## Ubiquitin proximity labelling by BirA-TRIM2 versus BirA alone in human HEK293T cells under proteasome inhibition

HEK293T cells were co-transfected with AviTag-ubiquitin and either BirA fused to the E3 ligase TRIM2 or BirA alone, then treated with the proteasome inhibitor carfilzomib. The BirA fusion biotinylates ubiquitin near the ligase, so that proteins ubiquitinated in its vicinity can be captured on streptavidin. TRIM2 is a neuronally enriched TRIM-family E3 ligase.

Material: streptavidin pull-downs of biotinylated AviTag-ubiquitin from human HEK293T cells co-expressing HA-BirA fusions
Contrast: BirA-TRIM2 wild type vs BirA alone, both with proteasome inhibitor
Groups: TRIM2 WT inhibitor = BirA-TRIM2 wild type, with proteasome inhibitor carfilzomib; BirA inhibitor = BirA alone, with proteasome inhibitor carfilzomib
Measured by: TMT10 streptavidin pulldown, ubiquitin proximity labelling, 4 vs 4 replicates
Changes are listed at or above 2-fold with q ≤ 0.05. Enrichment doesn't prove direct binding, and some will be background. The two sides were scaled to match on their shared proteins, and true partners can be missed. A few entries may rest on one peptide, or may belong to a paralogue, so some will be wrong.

Of 5880 proteins compared, 21 were enriched.

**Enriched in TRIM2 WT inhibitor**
TRIM2 [C9J084] | 14×, 4/4 agree
PPP1R12A [O14974] | 3.9×, 4/4 agree
TNFRSF10D [Q9UBN6] | 2.7×, 2/2 agree
MINDY3 [Q9H8M7] | 2.6×, 4/4 agree
IKBKG [A0A087WUW6] | 2.6×, 4/4 agree
SIAH1 [H3BU09] | 2.6×, 4/4 agree
POT1 [A8MTK3] | 2.3×, 4/4 agree
ITM2B [Q9Y287] | 2.3×, 4/4 agree
CKAP2 [Q8WWK9] | 2.3×, 4/4 agree
YARS1 [P54577] | 2.2×, 4/4 agree
RTL8C [A6ZKI3] | 2.2×, 2/2 agree
RIMKLB [Q9ULI2] | 2.2×, 4/4 agree
DDIT4 [Q9NX09] | 2.2×, 4/4 agree
APOBEC3C [Q9NRW3] | 2.1×, 2/2 agree
UBA1 [P22314] | 2.1×, 4/4 agree
FSD1 [M0R366] | 2.1×, 4/4 agree
USP5 [P45974] | 2.1×, 4/4 agree
PSME1 [Q06323] | 2×, 2/2 agree
UBE2D3 [A0A087WY85] | 2×, 2/2 agree
GGPS1 [O95749] | 2×, 4/4 agree
RCBTB2 [B4DWG0] | 2×, 2/2 agree

TRIM2 itself is by far the most enriched protein, consistent with its known autoubiquitination. The other enriched proteins include parts of the ubiquitin machinery: UBA1, UBE2D3, the deubiquitinases USP5 and MINDY3, and the E3 SIAH1. Proximity labelling captures ubiquitinated proteins near the fusion, so not every protein listed need be a direct TRIM2 substrate.